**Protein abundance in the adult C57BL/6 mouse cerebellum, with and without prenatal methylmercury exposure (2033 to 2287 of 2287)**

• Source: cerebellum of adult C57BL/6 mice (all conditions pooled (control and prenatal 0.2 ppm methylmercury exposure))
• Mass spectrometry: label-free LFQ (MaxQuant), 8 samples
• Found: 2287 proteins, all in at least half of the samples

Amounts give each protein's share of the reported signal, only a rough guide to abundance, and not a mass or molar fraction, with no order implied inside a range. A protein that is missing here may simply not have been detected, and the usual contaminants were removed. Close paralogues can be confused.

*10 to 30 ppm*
• Abcb1a/Abcb1b
• Abcb9
• Abcd3
• Abcf1
• Abtb3
• Acad11
• Acbd6
• Acox1
• Acp6
• Adarb1
• Adcy1
• Adcy9
• Adgrb3
• Akap8
• Alkbh5
• Ampd3
• Ankfy1
• Anxa2
• Arfgef3
• Arhgap35
• Arhgef2
• As3mt
• Asah1
• Ash2l
• Astn2
• Ate1
• Atl1
• Baz1b
• Braf
• Bud31
• Camkv
• Camsap3
• Capn5
• Cast
• Cbr3
• Ccdc127
• Ccz1
• Cd81
• Cdc73
• Celf1
• Celf4
• Chmp6
• Ckm
• Clcn2
• Clcn6
• Cmtr1
• Cnot2
• Cobll1
• Commd1
• Cpsf7
• Crbn
• Csnk1e
• Ctcf
• Cyb5r1
• Dab2ip
• Ddx21
• Dhx30
• Dhx36
• Dkc1
• Dmwd
• Dnajc3
• Dnajc7
• Dpf3
• Dtx3
• Ecpas
• Eif3k
• Eif3m
• Elp1
• Emc4
• Ermp1
• Exoc6b
• Exoc7
• Fam114a2
• Fbxl16
• Fip1l1
• Flnb
• Flot2
• Fn3k
• Fyn
• Gapvd1
• Git2
• Gmppa
• Gng2
• Gpr37l1
• Habp4
• Haghl
• Hax1
• Heatr5b
• Hectd3
• Hecw2
• Hip1
• Ighg2b
• Inpp5f
• Itga3
• Kif5a
• Klc4
• Lbh
• Lemd3
• Lpgat1
• Lrrc47
• Lrrc8a
• Lrrfip2/Lrrfip1
• Lsm12
• Luc7l3
• Macrod2
• Man2c1
• Map2k6
• Mapk9/Mapk10
• Mark3
• Mdp1
• Mff
• Mfn2
• Mlst8
• Mrps22
• Mtmr6
• Mtmr7
• Ndel1
• Nisch
• Nrdc
• Nufip2
• Oga
• Pacs2
• Pafah1b3
• Parp1
• Pik3c3
• Pkib
• Plcl2
• Plppr4
• Pmm1
• Pnn
• Pnp
• Ppat
• Ppp6c
• Prkar1b
• Prkca
• Psmb5
• Psmd12
• Psmd8
• Psme1
• Psme3
• Ptges2
• Ptpn2
• Pxn
• Pycr2
• Uncharacterized protein C2orf72 homolog (Q9CYS6)
• QNG1
• Rab3gap2
• Rab4b
• Rabgap1
• Ranbp9
• Rangap1
• Rap2c
• Rasa3
• Rbm42
• Reps1
• Reps2
• Rims4
• Rptor
• Ryr1
• Sart1
• Sbds
• Scfd1
• Sec14l2
• Sec23b
• Sestd1
• Sh3kbp1
• Slc4a3/Slc4a2
• Smad2
• Sms
• Snrnp40
• Sorbs2
• Sorl1
• Sphkap
• Spock2
• Srgap1
• Srpk2
• Srsf9
• Stard10
• Strn
• Stx6
• Stx8
• Supt16h
• Supt5h
• Syn3
• Tagln
• Tagln2
• Tbcd
• Tbl2
• Terf2ip
• Tex264
• Tgm2
• Thoc2
• Tiam1
• Tiprl
• Tm9sf3
• Tmcc2
• Tmem266
• Tra2a
• Trim9
• Trpc3/Trpc6
• Twf2
• Ube2i
• Ubr4
• Ufd1
• Uqcc2
• Vps45
• Vps4a
• Vps52
• Vps53
• Vti1b
• Wasl
• Wbp11
• Wwox
• Xkr7
• Ybx1
• Ylpm1
• Zc3h14
• Zc3hc1
• Zfand2b
• Zic1/Zic4/Zic3/…
• Zmpste24
• Znf326
• Znf512

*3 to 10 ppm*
• Adgrl1
• Agfg2
• Arvcf
• Atrx
• Becn1
• Ccdc177
• Copb1
• Cpeb4
• Cpped1
• Dis3l2
• Galm
• Gamt
• Kcnd3
• Kpna6/Kpna1
• Mrpl14
• Mtus2
• Prrc2a
• Rbm26/Rbm27
• Spryd7
• Srsf6
• Strip2
• Tubgcp2
• Ube4b
• Urod
• Vps28
• Yes1
• Zc3h15
• Zc3h4
• Znf638

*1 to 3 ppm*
• Abcb11
• Kit
• Mia2